== Lrrc41 (Leucine-rich repeat-containing protein 41), Mus musculus [Q8K1C9] ==

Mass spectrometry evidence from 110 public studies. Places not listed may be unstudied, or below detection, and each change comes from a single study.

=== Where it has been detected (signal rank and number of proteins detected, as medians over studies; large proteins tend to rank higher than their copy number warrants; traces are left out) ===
BV-2 cells	rank 2100 of 6200 (3 studies, 1900 to 5000)
testis	rank 2600 of 8900 (2 studies, 2400 to 2700)
Th17 cells	rank 2300 of 6000 (1 study)
hepatoma cells	rank 2900 of 8600 (1 study)
NIH-3T3 cells	rank 2700 of 6200 (4 studies, 1800 to 3400)
ML-1 cells	rank 2900 of 7000 (1 study)
cytotoxic T cells	rank 2900 of 6800 (3 studies, 2300 to 4300)
muscle stem cells	rank 2900 of 6900 (1 study)
anterior presomitic mesoderm	rank 3200 of 7500 (1 study)
somites	rank 3300 of 7500 (1 study)
B cells	rank 3500 of 7500 (1 study)
immortalized macrophages	rank 2900 of 4900 (1 study)
neuroblastoma tumor	rank 3800 of 8200 (2 studies, 3500 to 4100)
posterior presomitic mesoderm	rank 3700 of 7400 (1 study)
IMG microglial cells	rank 3800 of 7700 (2 studies, 3500 to 4000)
MEF cells	rank 3100 of 5100 (1 study)
N9 microglia	rank 3400 of 6300 (1 study)
activated B cells	rank 3900 of 7800 (2 studies, 3300 to 4500)
blood progenitor cells	rank 4000 of 8300 (1 study)
liver	rank 3900 of 7200 (17 studies, middle half 2900 to 4600)
C2C12 cells	rank 4000 of 7200 (1 study)
embryo	rank 3700 of 5700 (1 study)
kidney	rank 4500 of 8700 (2 studies, 3100 to 5900)
head	rank 3700 of 5800 (1 study)
lymph node T cells	rank 4000 of 7000 (1 study)
activated splenocytes	rank 3500 of 5000 (1 study)
B16-F10 cells	rank 4200 of 7400 (1 study)
RAW264.7 cells	rank 3900 of 6200 (1 study)
Th2 cells	rank 4200 of 7200 (1 study)
spinal cord macrophages	rank 4500 of 8400 (1 study)
colon epithelial cells	rank 4400 of 7700 (1 study)
colon	rank 4200 of 7000 (2 studies, 2100 to 6200)
hepatocytes	rank 4400 of 7700 (2 studies, 3500 to 5300)
glomeruli	rank 5000 of 9700 (1 study)
microglia	rank 4300 of 7200 (2 studies, 4300 to 4400)
bone marrow-derived macrophages	rank 4600 of 8000 (2 studies, 4300 to 4800)
embryo head	rank 4400 of 7400 (1 study)
E0771 cells	rank 4000 of 6000 (1 study)
ileum	rank 4000 of 6100 (1 study)
cortical neurons	rank 4800 of 8600 (1 study)
T cells	rank 4400 of 6800 (2 studies, 3900 to 4900)
podocytes	rank 4600 of 7400 (1 study)
cortical astrocytes	rank 4400 of 6500 (1 study)
embryonic fibroblasts	rank 4600 of 6800 (10 studies, middle half 3900 to 4700)
Neuro-2a cells	rank 4700 of 7200 (2 studies, 4600 to 4900)
round spermatids	rank 4700 of 7000 (1 study)
CD4+ T cells	rank 4800 of 7100 (3 studies, 3500 to 5300)
retina	rank 4800 of 7300 (1 study)
CD8+ T cells	rank 5100 of 7800 (2 studies, 4800 to 5400)
ovary	rank 5300 of 7900 (1 study)
spermatogonia	rank 5100 of 7300 (1 study)
thymus	rank 5400 of 8000 (1 study)
Hepa 1-6 cells	rank 5300 of 7800 (1 study)
primary neurons	rank 6200 of 9200 (1 study)
brain	rank 6500 of 9400 (3 studies, 4200 to 6500)
lung	rank 6700 of 9700 (1 study)

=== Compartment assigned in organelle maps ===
cytoplasm	liver

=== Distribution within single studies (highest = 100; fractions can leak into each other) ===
fractions of neural stem cells: nucleus 100, whole 36, cytosol 22

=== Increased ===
primary B cells from mouse lymph nodes, activated in culture; LPS + IL-4 stimulation vs naive: 25× (n=3)
CD19+ B cells sorted from lymph nodes of adult C57BL/6 mice; LPS and IL-4 (24 h) vs naive: 1.9× (n=3)
EpCAM+ colonic epithelial cells sorted from distal colon of C57BL/6 mice; wild-type C. rodentium-attached cells (6 dpi) vs uninfected: 1.9× (n=3)
EpCAM+ colonic epithelial cells sorted from distal colon of C57BL/6 mice; CRM12 C. rodentium-attached cells (6 dpi) vs uninfected: 1.7× (n=3)
in vitro-differentiated OT-I effector cytotoxic T lymphocytes from mouse splenocytes; actinomycin D vs DMSO in anti-CD3-stimulated cells (4 h): 9× (n=4)
mouse embryonic stem cell-derived gastruloids; 120 h vs 0 h: quantified only in 120 h (n=3)
kidney of male mice; ischemia-reperfusion injury vs sham, both on control diet: 2.3× (n=3)
mouse MH22a hepatoma cells; tirapazamine-resistant subline (kept in 5 µM tirapazamine) vs parental line: 1.5× (n=3)
CD11b-positive microglia isolated from cerebrum of mice; APP NL-G-F knock-in vs wild type, 12 months old: 2.5× (n=3)
oocytes isolated from mouse ovaries; postnatal day 5 vs day 2: quantified only in P5 (n=6)
RAW264.7-Dox-Cas9 mouse macrophage cells with Cas9 induced by doxycycline; Psmb7 knockout vs ROSA control knockout, both stimulated with LPS: 1.5× (n=3)
sciatic nerve of 4-week-old female mice; spared nerve injury vs sham surgery, 14 days after: 2.7× (n=5)
sorted male germ cells from mouse testis; early pachytene vs zygotene spermatocytes: 3.2× (n=3)

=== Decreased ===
B cells purified from lymph nodes of adult C57BL/6 mice; anti-CD40 (40 h) vs naive: 1.8× (n=3)
mouse embryonic fibroblasts and early iPSC colonies during reprogramming with Yamanaka factors; CYLD-deficient vs wild-type, day 3 of reprogramming: 1.7× (n=3)
mouse embryonic fibroblasts and early iPSC colonies during reprogramming with Yamanaka factors; CYLD-deficient vs wild-type, day 4 of reprogramming: 1.8× (n=3)
mouse embryonic fibroblasts with wild-type eIF2α (S/S); 200 nM halofuginone (5 h) vs untreated, in eIF2α S/S cells: 1.3× (n=2)
mouse EPP2 pancreatic cancer cells with doxycycline-induced Cas9; Ctu1 knockout vs control, both with 50 nM rapamycin: 1.9× (n=5)
mouse EPP2 pancreatic cancer cells with doxycycline-induced Cas9; Elp3 knockout vs control, both with 50 nM rapamycin: 1.7× (n=5)
mouse Hepa1-6 hepatoma cells; 6-AN/Cys@ZIF-8 (24 h) vs untreated: 1.8× (n=4)
immortalized adult-derived mouse microglial (IMG) cells; LPS (24 h) vs untreated, in wild type cells: 1.7× (n=3)
J774.2 mouse macrophage cells; Mycobacterium tuberculosis infection (MOI 5, 24 h) vs uninfected: 1.6× (n=3)
kidney of C57BL/6J mice; 4 weeks vs 1 week of age: 1.7× (n=10)
cultured primary mouse mast cells; IgE and IL-4 vs untreated: 1.5× (n=4)
cultured primary mouse mast cells; IgE, IL-4 and IL-33 vs untreated: 1.5× (n=4)
mouse embryonic fibroblast (MEF) cells; osmotic stress (sucrose 450 mosm/L, 24 h) vs control medium, both mock transfected: 2× (n=5)
mouse embryonic fibroblast (MEF) cells; osmotic stress (sucrose 450 mosm/L, 24 h) vs control medium, both Bpgm knockdown: 1.9× (n=5)
mouse NIH/3T3 fibroblasts; cycloheximide vs control: 1.9× (n=4)
sorted male germ cells from mouse testis; zygotene vs leptotene spermatocytes: 2× (n=3)

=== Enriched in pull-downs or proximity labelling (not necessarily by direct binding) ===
anti-HA pull-downs from mouse B3 pre-B cells; HA-IKZF1 wild-type pull-down vs control cells pull-down: quantified only in IKZF1 wild type (n=3)
acyl-biotin exchange pull-downs from immortalized mouse bone marrow-derived macrophages; hydroxylamine-treated vs no-hydroxylamine control, untreated cells: 13× (n=3)

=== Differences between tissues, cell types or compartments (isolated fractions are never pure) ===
Mus musculus nuclear extract; kidney vs liver, ZT7: 1.9× lower (n=3)
Mus musculus; liver vs brain: 1.5× higher (n=2)
mouse neural stem cells; nucleus vs whole cell input: 2.8× higher (n=4)
mouse neural stem cells; nucleus vs cytosol: 4.5× higher (n=4)

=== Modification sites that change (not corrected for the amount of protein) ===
S276 phosphorylation (Q8K1C9): mouse 3T3-L1 adipocytes differentiated in culture; insulin (100 nM, 10 min) vs no insulin, in control cells: 14× higher (n=6)
S276 phosphorylation (Q8K1C9): ULK1/ULK2 double knockout mouse embryonic fibroblasts; HBSS starvation (1 h) vs fed DMEM, in ULK1-re-expressing cells: 3.4× lower (n=5)
S276 phosphorylation (Q8K1C9): quiescent primary lung fibroblasts from mice, grown to confluence in culture; 450 mOsm/l medium vs 350 mOsm/l control, both at 37 °C: 1.3× lower (n=2)
S276 phosphorylation (Q8K1C9): quiescent primary lung fibroblasts from mice, grown to confluence in culture; 32 °C vs 37 °C, both in 350 mOsm/l medium: 1.7× lower (n=2)